Title: Rhodotorula toruloides COQ5 (2-methoxy-6-polyprenyl-1,4-benzoquinol methylase, mitochondrial) [M7XIZ5]

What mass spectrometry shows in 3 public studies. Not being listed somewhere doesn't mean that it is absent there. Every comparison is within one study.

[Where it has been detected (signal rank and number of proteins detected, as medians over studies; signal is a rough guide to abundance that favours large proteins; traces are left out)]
- cultured cells | no. 1600 of 2800 (3 studies, 740 to 2000)

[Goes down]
- Rhodotorula toruloides cells grown on xylose in batch bioreactors | 120 h stationary phase vs 48 h exponential phase | 1.7× (n=3)
- Rhodotorula toruloides cells grown on xylose in batch bioreactors | 168 h late stationary phase vs 48 h exponential phase | 2× (n=3)